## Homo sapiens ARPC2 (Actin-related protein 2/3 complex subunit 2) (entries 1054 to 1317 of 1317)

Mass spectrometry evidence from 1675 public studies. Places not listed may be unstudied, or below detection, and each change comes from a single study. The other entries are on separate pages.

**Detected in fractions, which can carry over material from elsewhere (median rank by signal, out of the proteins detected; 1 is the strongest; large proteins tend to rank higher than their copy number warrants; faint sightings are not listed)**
* SUIT-2 cells, culture medium — no. 380 of 1900 (1 study)
* bone marrow mesenchymal stem cells, culture medium — no. 260 of 870 (1 study)
* vascular smooth muscle cells, extracellular vesicles — no. 560 of 3900 (1 study)
* U2OS cells, chromatin — no. 550 of 3600 (2 studies, 390 to 710)
* MIA PaCa-2 cells, membranes — no. 440 of 2300 (1 study)
* MDA-MB-231 cells, sheddome supernatant — no. 420 of 2100 (1 study)
* fetal cortex cerebroids, cellular CHAPS-soluble fraction — no. 480 of 2700 (1 study)
* placenta, extracellular matrix — no. 300 of 1100 (1 study)
* hippocampus, lysis buffer extract — no. 610 of 4300 (1 study)
* HEK293 cells, culture medium — no. 470 of 2500 (1 study)
* fibroblasts, nucleus — no. 760 of 6600 (1 study)
* HEK293F cells, cytosol — no. 500 of 2900 (1 study)
* pancreatic cancer cell lines, cell surface — no. 570 of 3600 (1 study)
* fibroblasts, nucleus (Homo sapiens with Murine respirovirus) — no. 780 of 6600 (1 study)
* aorta, anion exchange early peak — no. 330 of 1200 (1 study)
* urine, extracellular vesicles — no. 400 of 1700 (1 study)
* SK-BR-3 cells, membranes — no. 480 of 2500 (1 study)
* HCT116 cells, culture medium — no. 480 of 2400 (2 studies, 410 to 540)
* Brodmann area 39 cortex, sarkosyl-insoluble fraction — no. 340 of 1200 (1 study)
* NBL-S cells, plasma membrane — no. 680 of 4800 (1 study)
* MDA-MB-231 cells, extracellular vesicles — no. 460 of 2100 (2 studies, 390 to 540)
* iPSC-derived cortical neurons, insoluble fraction — no. 580 of 3200 (1 study)
* DiFi cells, extracellular nanoparticles — no. 370 of 1300 (1 study)
* HS-5 cells, culture medium — no. 450 of 1900 (1 study)
* HNSCC cell lines, culture medium — no. 560 of 3000 (1 study)
* HEK293F cells, cytoplasm — no. 780 of 5700 (1 study)
* PC-3 cells, membranes — no. 700 of 4600 (1 study)
* HL-60 cells, nucleus — no. 420 of 1600 (2 studies, 360 to 470)
* HUVEC, extracellular matrix deposit — no. 430 of 1700 (1 study)
* dermal fibroblasts, extracellular matrix — no. 390 of 1400 (1 study)
* iPSC-derived astrocytes, extracellular vesicles — no. 640 of 3600 (1 study)
* AsPC-1 cells, culture medium — no. 390 of 1300 (1 study)
* breast cancer cell lines, culture medium — no. 400 of 1500 (1 study)
* NB-EBC1 cells, plasma membrane — no. 750 of 5000 (1 study)
* Caco-2 cells, culture medium — no. 480 of 2100 (2 studies, 380 to 580)
* C91/PL cells, virions (Homo sapiens with Human T-lymphotropic virus 1) — no. 480 of 2100 (1 study)
* MIA PaCa-2 cells, culture medium — no. 540 of 2600 (2 studies, 480 to 600)
* NLF cells, plasma membrane — no. 700 of 4300 (1 study)
* glioblastoma cells, mitochondria-associated membranes — no. 930 of 7500 (1 study)
* amniotic fluid, extracellular vesicles — no. 630 of 3400 (3 studies, 480 to 690)
* fetal cortex cerebroids, soluble ECM fraction — no. 580 of 2800 (1 study)
* Huh7 cells, nucleus — no. 720 of 4200 (1 study)
* frontal cortex, aggregate-depleted supernatant — no. 430 of 1500 (1 study)
* angular gyrus, sarkosyl-insoluble fraction — no. 980 of 7500 (1 study)
* SiHa cells, cytoplasm — no. 530 of 2200 (1 study)
* AGS cells, extracellular vesicles (Homo sapiens with Helicobacter pylori) — no. 460 of 1600 (1 study)
* ARPE-19 cells, extracellular vesicles — no. 480 of 1700 (1 study)
* HAP1 cells, nucleus — no. 530 of 2100 (1 study)
* glomerulus, cellular fraction — no. 560 of 2300 (1 study)
* K562 cells, lysosomal insoluble fraction — no. 710 of 3600 (1 study)
* HCT116 cells, extracellular vesicles — no. 520 of 1800 (1 study)
* HCT116 cells, membranes — no. 740 of 3800 (1 study)
* naive pluripotent stem cells, chromatin — no. 910 of 5600 (1 study)
* HEK293F cells, nucleus — no. 890 of 5100 (1 study)
* K562 cells, NP-40-soluble fraction — no. 920 of 5400 (1 study)
* hippocampus, RIPA buffer extract — no. 820 of 4200 (1 study)
* NGP cells, plasma membrane — no. 950 of 5500 (1 study)
* breast adipose tissue, extracellular vesicles — no. 610 of 2300 (1 study)
* HCT116 cells, cytoplasm — no. 680 of 2700 (1 study)
* pancreatic cancer cell lines, nucleus — no. 690 of 2800 (1 study)
* K562 cells, lysosomes — no. 800 of 3700 (1 study)
* KM12L4a cells, culture medium — no. 690 of 2700 (1 study)
* virions (Zaire ebolavirus with Homo sapiens) — no. 760 of 3300 (1 study)
* DOK cells, migrasomes — no. 630 of 2300 (1 study)
* liver, microsomes — no. 850 of 3800 (1 study)
* HEK293 cells, chromatin — no. 930 of 4500 (1 study)
* PNT2 cells, membranes — no. 770 of 3000 (1 study)
* LAPC-4 cells, extracellular vesicles — no. 1100 of 5600 (1 study)
* KBM-7 cells, chromatin — no. 800 of 3200 (1 study)
* apoptotic bodies, extracellular vesicles — no. 670 of 2200 (1 study)
* SK-N-BE(2)-C cells, plasma membrane — no. 1000 of 4900 (1 study)
* HEK293 cells, cytosol — no. 880 of 3500 (1 study)
* iPSC-derived astrocytes, extracellular vesicles (Homo sapiens with JC polyomavirus) — no. 900 of 3600 (1 study)
* HEK293 cells, soluble fraction — no. 1000 of 4300 (1 study)
* MDA-MB-231 cells, nucleus — no. 1000 of 4600 (1 study)
* HCT116 cells, nucleus — no. 990 of 4100 (2 studies, 760 to 1200)
* HEK293 cells, Sarkosyl-soluble fraction — no. 920 of 3300 (1 study)
* 16HBE14o- cells, microvesicles — no. 990 of 3800 (1 study)
* HEK293 cells, mitochondria — no. 1200 of 5600 (2 studies, 1100 to 1300)
* metastatic melanoma tissue, extracellular vesicles — no. 1300 of 6000 (1 study)
* retinal pigment epithelium, mitochondria-enriched fraction — no. 1100 of 4100 (1 study)
* U2OS cells, mitochondria-enriched membranes — no. 1000 of 3900 (1 study)
* retina, lysis buffer extract — no. 1100 of 4400 (1 study)
* SU-DHL-5 cells, chromatin — no. 1000 of 3400 (1 study)
* 16HBE14o- cells, microvesicles (Homo sapiens with Mycobacteroides abscessus) — no. 1200 of 4500 (1 study)
* SK-N-AS cells, plasma membrane — no. 1200 of 4400 (1 study)
* HEK293T cells, extracellular vesicles — no. 1200 of 4200 (1 study)
* neuroblastoma xenograft, plasma membrane — no. 1200 of 4400 (1 study)
* HEK293 cells, nucleoplasm — no. 1200 of 4000 (1 study)
* SH-SY5Y cells, plasma membrane — no. 1300 of 4600 (1 study)

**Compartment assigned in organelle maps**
* cytoplasm — MRC-5 cells, fibroblasts
* actin cytoskeleton — U2OS cells, HEK293 cells

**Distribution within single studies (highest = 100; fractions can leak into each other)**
* cortical neurons 100, neural progenitor cells 49, induced pluripotent stem cells 41
* Kupffer cells 100, hepatic stellate cells 70, liver sinusoidal endothelial cells 60, hepatocytes 38
* foreskin fibroblasts 100, embryoid bodies 35, induced pluripotent stem cells 34
* RKO cells 100, HT-29 cells 80, induced pluripotent stem cells 50
* foreskin fibroblasts 100, embryoid bodies 47, embryonic stem cells 45
* foreskin fibroblasts 100, embryoid bodies 67, embryonic stem cells 51
* MM1 cells 100, Mono-Mac-6 cells 92, SD-1 cells 89, SKM-1 cells 88, down to Kasumi-1 cells 39
* G-361 cells 100, RPMI-7951 cells 99, SH-4 cells 89, SK-MEL-3 cells 81, down to A375 cells 47
* TALL-104 cells 100, CCRF-SB cells 63, COG-LL-356h cells 60, COG-LL-394h cells 58, down to HPB-ALL cells 23
* AsPC-1 cells 100, Hs 766T cells 75, MIA PaCa-2 cells 43, PL45 cells 32
* foreskin fibroblasts 100, 2102Ep cells 45, embryonic stem cells 34
* HUVEC 100, iPSC-derived endothelial cells 98, induced pluripotent stem cells 39
* Jurkat cells 100, CAL-33 cells 81, SK-N-AS cells 76, HEK293T cells 47
* stromal vascular fraction 100, white adipose tissue 46, adipocytes 46
* RPE1 cells 100, U2OS cells 50, HCT116 cells 41, HEK293T cells 34
* SNU-387 cells 100, SNU-182 cells 70, Hep3B cells 53, HuH-6 cells 46, down to HLE cells 26
* SK-MEL-147 cells 100, NCI-H2030 cells 93, SK-MEL-2 cells 88, LPS141 cells 86, down to K562 cells 30
* AsPC-1 cells 100, HPAC cells 70, Panc 10.05 cells 68, MIA PaCa-2 cells 53, down to PANC-1 cells 43
* SNU-387 cells 100, SNU-182 cells 70, Hep3B cells 54, Huh-6 cells 47, down to HLE cells 27
* KURAMOCHI cells 100, SK-OV-3 cells 97, CaOV3 cells 71, ES-2 cells 67, down to A2780 cells 42
* NOMO-1 cells 100, MOLM-16 cells 76, K562 cells 40
* fractions of MDA-MB-231 cells: large extracellular vesicles 100, blebbisomes 69, motile vesicles 66, small extracellular vesicles 26

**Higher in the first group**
* albumin-depleted amniotic fluid from pregnant women | about 31-33 weeks vs about 20 weeks of gestation | 1.3-fold (n=7)
* blood plasma fractions of elderly patients after depletion of abundant proteins | activated platelet-rich plasma vs platelet-poor plasma | 5.1-fold (n=32)
* serum of patients undergoing elective major surgery | end of surgery vs before surgery | 2.3-fold (n=20)
* human Calu-3 cells | SARS-CoV-2 infection (24 h) vs mock | 1.4-fold (n=3)
* engineered cardiac microtissues from human embryonic stem cell-derived cardiomyocytes and fibroblasts | hESC-macrophage engraftment vs no macrophages, day 3 | 1.9-fold (n=7)
* human cerebral organoids derived from stem cells | day 70 vs day 0 of differentiation | 1.6-fold (n=4)
* human cerebral organoids derived from stem cells | day 120 vs day 0 of differentiation | 1.6-fold (n=4)
* cerebrospinal fluid from human patients | subarachnoid hemorrhage vs control | 2.2-fold (n=4)
* cortical neurons differentiated from human induced pluripotent stem cells vs neural progenitor cells differentiated from human induced pluripotent stem cells | neurons vs neural progenitor cells | 2-fold (n=6)
* 10-week cortical organoids differentiated from human induced pluripotent stem cells vs human induced pluripotent stem cells (UCLiOO017-A-1 line) | cortical organoids (IDMA medium) vs undifferentiated iPSCs | 2.9-fold (n=3)
* 10-week cortical organoids differentiated from human induced pluripotent stem cells vs human induced pluripotent stem cells (UCLiOO017-A-1 line) | cortical organoids (BrainPhys medium) vs undifferentiated iPSCs | 3.4-fold (n=3)
* embryoid bodies differentiated from human HS980 embryonic stem cells vs human HS980 embryonic stem cells | embryoid body differentiation vs undifferentiated stem cells | 1.3-fold (n=3)
* esophageal biopsies from humans | Barrett's esophagus vs normal esophagus | 1.8-fold (n=5)
* nuclear fraction of primary human foreskin fibroblasts | HSV-1 RF (3 h) vs mock | 1.8-fold (n=3)
* human HEK293T cells | MG132 vs DMSO in cysteine-free medium | 2.9-fold (n=4)
* human HEK293T cells | MLN4924 vs DMSO in cysteine-free medium | 1.9-fold (n=4)
* human hiPSC-derived Ngn2-induced neurons vs human hiPSCs | Ngn2-induced neurons (18 days) vs hiPSCs | 3.3-fold (n=2)
* H9 human embryonic stem cells differentiating into induced neurons by NGN2 induction | day 10 vs day 0 of neuronal differentiation | 1.3-fold (n=2)
* H9 human embryonic stem cells differentiating into induced neurons by NGN2 induction | day 12 vs day 0 of neuronal differentiation | 1.4-fold (n=2)
* human iPSC-derived NGN2-induced glial-free excitatory neurons (igNeurons) differentiated from iPSCs | 9 days of differentiation vs undifferentiated iPSCs | 2-fold (n=3)
* human iPSC-derived NGN2-induced glial-free excitatory neurons (igNeurons) differentiated from iPSCs | day 40 neurons vs undifferentiated iPSCs | 2.1-fold (n=3)
* human iPSC-derived cardiomyocytes | day 60 vs day 5 of maturation, cTnC D65A mutant | 3.4-fold (n=3)
* human iPSC-derived endothelial cells vs human induced pluripotent stem cells | iPSC-derived endothelial cells (day 21) vs undifferentiated iPSCs | 2.5-fold (n=3)
* human induced pluripotent stem cells differentiated into keratinocytes in culture | day 17 of differentiation vs day 0 | 2.1-fold (n=5)
* human KOLF2.1J iPSCs differentiated into neurons in culture | day 7 of neuronal differentiation vs undifferentiated iPSCs | 1.7-fold (n=5)
* human KOLF2.1J iPSCs differentiated into neurons in culture | day 10 of neuronal differentiation vs undifferentiated iPSCs | 1.8-fold (n=5)
* human KOLF2.1J iPSCs differentiated into neurons in culture | day 14 of neuronal differentiation vs undifferentiated iPSCs | 1.7-fold (n=5)
* human KOLF2.1J iPSCs differentiated into neurons in culture | day 21 of neuronal differentiation vs undifferentiated iPSCs | 2.3-fold (n=5)
* human KOLF2.1J iPSCs differentiated into neurons in culture | day 28 of neuronal differentiation vs undifferentiated iPSCs | 2.4-fold (n=5)
* human Ff-I01 iPSCs differentiated into hepatocyte-like cells in 2D culture | day 17 of differentiation vs day 0 iPSCs | 2.1-fold (n=2)
* human Ff-I01 iPSCs differentiated into hepatocyte-like cells in 2D culture | day 21 of differentiation vs day 0 iPSCs | 1.9-fold (n=3)
* human jejunal enteroids derived from adult stem cells | basal-out suspension culture vs Matrigel culture, both in differentiation medium for 6 days | 1.5-fold (n=4)
* human jejunal enteroids derived from adult stem cells | apical-out suspension culture vs Matrigel culture, both in differentiation medium for 6 days | 1.8-fold (n=4)
* formalin-fixed paraffin-embedded kidney transplant biopsies from patients | polyomavirus BK nephropathy vs stable graft function control | 2.2-fold (n=5, technical repeats)
* RIPA-soluble protein fraction of human liver tissue | severe alcohol-related hepatitis vs healthy liver | 2.2-fold (n=11)
* RIPA-soluble protein fraction of human liver tissue | alcohol-related cirrhosis vs healthy liver | 2.1-fold (n=11)
* human LUHMES cells differentiated towards neurons in culture | day 15 of differentiation vs day 0, wild type | 2.3-fold (n=3)
* surgically resected lung tissue from lung adenocarcinoma patients | lung adenocarcinoma vs matched adjacent normal lung | 1.6-fold (n=22)
* airway cells laser-microdissected from human lung tissue sections | fibrotic uninvolved airways vs non-fibrotic control airways | 2.2-fold (n=6)
* airway cells laser-microdissected from human lung tissue sections | fibrotic honeycomb airways vs non-fibrotic control airways | 2.8-fold (n=6)
* human MDA-MB-231 breast cancer cells | palbociclib (7 days) vs DMSO, in serum-containing medium | 1.4-fold (n=2)
* human MDA-MB-231 breast cancer cells | palbociclib (7 days) vs DMSO, serum-free medium for the last 24 h | 1.5-fold (n=3)
* serum-free culture medium of human MDA-MB-231 breast cancer cells | palbociclib (7 days) vs DMSO | 1.6-fold (n=3)
* neutrophil extracellular traps released by human blood neutrophils | PAR2 agonist AC 264613 (100 µM, 3 h) vs untreated | 5.2-fold (n=3)
* formalin-fixed paraffin-embedded pancreas tissue from people | pancreatic ductal adenocarcinoma vs normal | 2.5-fold (n=9)
* pancreatic cells differentiated in vitro from human embryonic stem cell line HUES8 | day 59 duct-like organoids vs day 13 pancreatic progenitors | 1.4-fold (n=3)
* human ReNcell neural stem cells differentiated into neurons | day 8 vs day 0 of neuronal induction, 2D culture | 1.3-fold (n=2)
* human ReNcell neural stem cells differentiated into neurons | day 18 vs day 0 of neuronal induction, 2D culture | 1.4-fold (n=2)
* proteinase K-resistant amyloid-enriched pellet from human RT4 bladder cancer cells | formic acid vs water resuspension of the pellet | 3.5-fold (n=3)
* skin biopsies of human volunteers and psoriasis patients | psoriatic lesional skin vs healthy skin | 2.2-fold (n=5)
* skin biopsies of human volunteers and psoriasis patients | lesional vs normally looking skin of psoriasis patients | 1.9-fold (n=5)
* full-thickness skin biopsies from leg wounds of healthy older adults | 2 days after wounding vs 1 day after wounding | 1.7-fold (n=14)
* full-thickness skin biopsies from leg wounds of healthy older adults | 7 days after wounding vs 1 day after wounding | 1.7-fold (n=14)
* sonicate fluid from arthroplasty components removed at revision surgery from people | periprosthetic joint infection vs non-infectious arthroplasty failure | 1.8-fold (n=24)
* postoperative abdominal drain fluid from patients after pancreatic surgery | postoperative leakage vs no leakage, day 3 after surgery | 1.7-fold (n=14)
* PMA-differentiated human THP-1 macrophages vs human THP-1 cells | PMA-differentiated M0 macrophages vs undifferentiated THP-1 monocytes | 1.6-fold (n=3)

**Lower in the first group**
* human 22Rv1 prostate cancer cells | PeS-9 (4 µM, 48 h) vs DMSO vehicle | 1.6-fold (n=3)
* human A1847 ovarian cancer cells | dBET6-resistant vs parental | 2.7-fold (n=4)
* human A1847 ovarian cancer cells | thalidomide-degrader-resistant vs parental | 2.5-fold (n=4)
* primary human brain astrocytes cultured from healthy cortical tissue | SARS-CoV-2 infection vs mock | 1.7-fold (n=3)
* primary human brain astrocytes cultured from healthy cortical tissue | HIV-1 and SARS-CoV-2 co-infection vs mock | 1.8-fold (n=3)
* primary B cells isolated from human peripheral blood and cultured | EBV infection (2 days) vs uninfected | 1.4-fold (n=3)
* primary B cells isolated from human peripheral blood and cultured | EBV infection (4 days) vs uninfected | 1.6-fold (n=3)
* primary B cells isolated from human peripheral blood and cultured | EBV infection (7 days) vs uninfected | 1.7-fold (n=3)
* primary B cells isolated from human peripheral blood and cultured | EBV infection (14 days) vs uninfected | 1.5-fold (n=3)
* primary B cells isolated from human peripheral blood and cultured | EBV infection (28 days) vs uninfected | 1.4-fold (n=3)
* human bone marrow-derived mesenchymal stromal cells expanded in culture | adipogenic differentiation (14 days) vs undifferentiated | 1.7-fold (n=5)
* human C3A hepatocellular carcinoma cells | 3D culture vs 2D culture | 1.6-fold (n=3)
* human neocortex-derived neuroepithelial stem cell cultures | 30 days of differentiation vs undifferentiated stem cells | 1.7-fold (n=3)
* adipocytes differentiated in culture from stromal vascular fraction cells of human subcutaneous adipose tissue | rosiglitazone vs solvent control | 1.8-fold (n=7)
* human Huh7 hepatoma cells | MERS-CoV infection (24 h) vs mock | 1.5-fold (n=3)
* human induced pluripotent stem cells 201B7 vs human dermal fibroblasts HDF1388 in culture | iPSC 201B7 vs parental dermal fibroblasts | 1.9-fold (n=3)
* human K029A melanoma cells | chronic BRAF-inhibitor resistant vs parental, both DMSO-treated | 1.3-fold (n=3)
* lysosomes isolated by Lyso-IP from human K562 CRISPRi cells (total lysosomal extract) | ATP6V1E1 knockdown vs non-targeting control | 1.5-fold (n=3)
* immortalized human KM155C25 skeletal muscle satellite cells | differentiation day 3 (72 h) vs proliferating myoblasts (day -1) | 1.3-fold (n=3)
* immortalized human KM155C25 skeletal muscle satellite cells | differentiation day 4 (96 h) vs proliferating myoblasts (day -1) | 1.4-fold (n=3)
* human LNCaP prostate cancer cells vs human RWPE-1 benign prostate epithelial cells | LNCaP prostate cancer cells vs benign RWPE-1 cells, both in MEM | 1.6-fold (n=3)
* human SH-SY5Y neuroblastoma cells | differentiated vs undifferentiated, wild type | 1.6-fold (n=3)
* formalin-fixed paraffin-embedded soft tissue sarcoma tumours from patients | leiomyosarcoma vs undifferentiated pleomorphic sarcoma | 1.6-fold (n=10)
* formalin-fixed paraffin-embedded soft tissue sarcoma tumours from patients | synovial sarcoma vs undifferentiated pleomorphic sarcoma | 2-fold (n=8)
* in vitro stimulated primary human T cells | chronic vs acute stimulation at day 6 | 1.6-fold (n=3)
* in vitro stimulated primary human T cells | chronic vs acute stimulation at day 8 | 1.9-fold (n=3)
* extracellular vesicles from human U266 multiple myeloma cells vs extracellular vesicles from human MM.1s multiple myeloma cells | U266 EVs vs MM.1s EVs | 1.7-fold (n=3)

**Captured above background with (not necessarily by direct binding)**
* anti-p62 immunoprecipitates from human A549 cells vs IgG control immunoprecipitates from human A549 cells | p62 pull-down vs IgG control, untreated cells | 5.8-fold (n=4)
* extracellular vesicles from primary human adipose-derived stem/stromal cells cultured in serum-free medium vs conditioned medium of primary human adipose-derived stem/stromal cells cultured in serum-free medium | extracellular vesicles vs conditioned medium | quantified only in ASC vesicles (n=3)
* StcE E447D mucin pull-downs from human Capan-2 pancreatic cancer cell lysate vs human Capan-2 pancreatic cancer cell lysate | StcE E447D pull-down vs unenriched lysate | 27-fold (n=3)
* co-immunoprecipitates from transfected human cells | IL-12alpha co-IP vs empty vector, both UV-irradiated | 4.2-fold (n=3)
* co-immunoprecipitates from transfected human cells | IL-23alpha co-IP vs empty vector, both UV-irradiated | 5-fold (n=3)
* immunoprecipitates from DSP-crosslinked human HCT116 cells | anti-Protrudin immunoprecipitation vs no-antibody control | 3-fold (n=3)
* anti-FLAG pull-downs from human HCT116 cells | FLAG-BGRL pull-down vs empty vector | 2.2-fold (n=6)
* streptavidin pull-downs of biotinylated proteins from human T-REx Flp-In HEK293 cells expressing Flag-miniTurbo | miniTurbo-NEDD4-1 proximity labeling vs miniTurbo alone | quantified only in NEDD4-1 bait (n=2)
* streptavidin pull-downs of APEX2-biotinylated proteins from human HEK293 Flp-In cells | DOR-APEX2 pull-down vs cytoplasmic GFP-APEX2 pull-down, both with non-targeting siRNA | 2-fold (n=3)
* streptavidin pull-downs of biotinylated proteins from human HEK293 cells expressing split-TurboID constructs | RAB5C-SAMM50 split-TurboID vs SAMM50 C-terminal half alone, both with Twinkle K319E expression | quantified only in RAB5C-SAMM50 split (n=4)
* immunoprecipitates from human HEK293T cells | anti-GFP vs anti-IgG pull-down, cells expressing GFP | 3-fold (n=3)
* immunoprecipitates from human HEK293T cells | anti-GFP vs anti-IgG pull-down, cells expressing mRFP-Q74 and GFP-SPP | 2.9-fold (n=3)
* Strep-Tactin pull-downs from human HEK293T cells | AKAP2 pull-down vs empty vector pull-down | quantified only in AKAP2 bait (n=3)
* anti-FLAG pull-downs from human HEK293T cells | RPL19-9xFLAG pull-down vs parental HEK293T pull-down | 2.1-fold (n=4)
* anti-FLAG pull-downs from human HKE3 cells | FLAG-BGRL pull-down vs empty vector | 2.8-fold (n=8)
* anti-GFP pull-downs from hTERT-immortalized human umbilical vein endothelial cells | ArpC5-GFP pull-down vs GFP alone, not infected | quantified only in ArpC5, uninfected (n=3, technical repeats)
* anti-GFP pull-downs from hTERT-immortalized human umbilical vein endothelial cells | ArpC5-GFP pull-down vs GFP alone, infected with Neisseria meningitidis | quantified only in ArpC5, infected (n=3, technical repeats)
* anti-AAK1 immunoprecipitates from human hTERT RPE1 cells | anti-AAK1 IP from wild-type vs AAK1 knockout cells | 6.2-fold (n=4)
* anti-GATA4 pull-downs from nuclear extracts of human iPSC-derived cardiac progenitors | anti-GATA4 pull-down from wild-type vs GATA4-knockout cells | quantified only in wild type (n=3)
* StcE E447D mucin pull-downs from human K562 leukemia cell lysate vs human K562 leukemia cell lysate | StcE E447D pull-down vs unenriched lysate | 88-fold (n=3)
* normal tumor-adjacent lung tissue of non-small cell lung cancer patients | probe-labelled vs no-probe control, in normal tumor-adjacent tissue | 2.3-fold (n=10)
* StcE E447D mucin pull-downs from human OVCAR-3 ovarian cancer cell lysate vs human OVCAR-3 ovarian cancer cell lysate | StcE E447D pull-down vs unenriched lysate | 75-fold (n=3)

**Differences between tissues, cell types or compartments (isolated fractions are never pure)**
* Homo sapiens | embryonal carcinoma cells vs foreskin fibroblasts | 2.1-fold lower (n=3)
* Homo sapiens | primary adipocytes vs stromal vascular fraction | 2.1-fold lower (n=7)
* archival FFPE triple-negative breast cancer tissue, laser-microdissected cellular neighborhoods | immune-enriched vs tumor-enriched cellular neighborhood | 2.4-fold higher (n=4)
* Homo sapiens CD4+ T cells | nucleus vs cytosol, resting cells | 2.9-fold lower (n=3)
* Homo sapiens CD4+ T cells | membrane/organelle fraction vs cytosol, resting cells | 3.2-fold lower (n=3)
* Homo sapiens | CD8+ T cells vs B cells | 1.5-fold higher (n=4)
* conditioned medium of human DiFi colorectal cancer cells | exomeres vs extracellular vesicle pellet, 2D culture | 2.3-fold higher (n=3)
* conditioned medium of human DiFi colorectal cancer cells | exomeres vs extracellular vesicle pellet, 3D culture | 3.2-fold higher (n=3)
* Homo sapiens | embryonic stem cells vs foreskin fibroblasts | 2.9-fold lower (n=3)
* laser-capture microdissected formalin-fixed lung tissue from humans | fibroblastic foci vs IPF alveoli | 2.1-fold higher (n=12)
* Homo sapiens | fibroblasts vs iPSCs | 3-fold higher (n=3)
* Homo sapiens | foreskin fibroblasts vs H9 embryonic stem cells | 2.2-fold higher (n=3)
* Homo sapiens | foreskin fibroblasts vs HS980 embryonic stem cells | 2-fold higher (n=3)
* Homo sapiens foreskin fibroblasts | nuclear vs cytoplasmic fraction, mock-infected | 2.9-fold higher (n=3)
* Homo sapiens hCMEC/D3 cells | plasma membrane vs crude membrane in hCMEC/D3 cells | 1.5-fold higher (n=3)
* Homo sapiens | hepatic stellate cells vs hepatocytes | 1.9-fold higher (n=3)
* Homo sapiens | HT-29 cells vs iPSCs | 1.6-fold higher (n=3)
* Homo sapiens | Huh-7 Lunet hepatoma cells vs HEK293 cells | 1.5-fold higher (n=4)
* Homo sapiens | HUVECs vs iPSCs | 2.3-fold higher (n=3)
* Homo sapiens iPSC-derived cortical neurons | neurites vs somata, wild-type ZNF804A | 1.9-fold higher (n=5)
* extracellular vesicles from conditioned medium of human Jurkat cells | 30,000 g pellet vs 10,000 g pellet | 2.2-fold higher (n=3)
* extracellular vesicles from conditioned medium of human Jurkat cells | 100,000 g pellet vs 10,000 g pellet | 2.6-fold higher (n=3)
* Homo sapiens | KURAMOCHI vs OVSAHO cells | 1.8-fold higher (n=6)
* Homo sapiens | KURAMOCHI vs NIHOVCAR3 cells | 1.5-fold higher (n=6)
* Homo sapiens | low-density vs normal-density neutrophils, both from G-CSF-treated donors | 1.6-fold lower (n=6)
* Homo sapiens | MCF-7 vs HEK293 cells | 1.6-fold higher (n=3)
* extracellular vesicles from human MDA-MB-231 breast cancer cells | MoVes vs small EVs | 2.6-fold higher (n=3)
* serum-free conditioned medium of human MRC5 lung fibroblasts | extracellular vesicle fraction vs soluble factor fraction | 5.6-fold lower (n=5)
* Homo sapiens | hSYN1::dTomato+ neurons vs SOX2::EGFP+ progenitors at day 60 | 1.4-fold higher (n=3)
* Homo sapiens | stroma vs tumor epithelium | 1.6-fold higher (n=15)
* Homo sapiens | PC3 vs 22RV1 cells, both vehicle controls in full medium | 3-fold higher (n=2)
* Homo sapiens prefrontal cortex | large EVs vs small EVs, both from non-demented controls | 7.1-fold lower (n=3, technical repeats)
* Homo sapiens | RKO cells vs iPSCs | 2-fold higher (n=3)
* human SW480 colorectal cancer cells | small extracellular vesicles vs cell lysate | 7.9-fold higher (n=3)
* human SW480 colorectal cancer cells | large extracellular vesicles vs cell lysate | 7.2-fold higher (n=3)
* human SW480 colorectal cancer cells | small membrane-bound remnants vs cell lysate | 3-fold higher (n=3)
* human SW620 colorectal cancer cells | small extracellular vesicles vs cell lysate | 8.8-fold higher (n=3)
* human SW620 colorectal cancer cells | large extracellular vesicles vs cell lysate | 9.9-fold higher (n=3)
* human SW620 colorectal cancer cells | small membrane-bound remnants vs cell lysate | 3.7-fold higher (n=3)
* Homo sapiens trophectoderm stem cells | extracellular vesicles vs whole cell lysate | 2-fold higher (n=6)
* Homo sapiens | whole adipose tissue vs stromal vascular fraction | 2.1-fold lower (n=7)

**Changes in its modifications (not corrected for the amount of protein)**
* K117 acetylation (O15144): human HAP1 cells | HDAC3 knockout with catalytically inactive HDAC3 vs wild type | 1.4-fold lower (n=3)
* K256 acetylation (O15144): human HAP1 cells | HDAC3 knockout with catalytically inactive HDAC3 vs wild type | 1.6-fold lower (n=3)
* S192 phosphorylation (O15144): human BL-2 Burkitt lymphoma cells | 30 min anti-IgM stimulation vs unstimulated, both with DMSO solvent | 1.5-fold lower (n=2)
* S192 phosphorylation (O15144): human HaCaT cells | 10% serum (10 min) vs untreated | 3.3-fold higher (n=4)